# PDZ and LIM domain protein 3 (APZ42_032337) in Daphnia magna

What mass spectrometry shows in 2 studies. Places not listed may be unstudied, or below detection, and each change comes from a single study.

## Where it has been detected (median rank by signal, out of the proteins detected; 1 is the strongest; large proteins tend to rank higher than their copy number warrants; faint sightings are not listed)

- whole body; #300 of 4400 (1 study)
- gut; #740 of 5000 (1 study)
- whole organism; #760 of 2300 (1 study)

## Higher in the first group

- whole Daphnia magna; polystyrene microplastics vs control: 1.5-fold (n=5)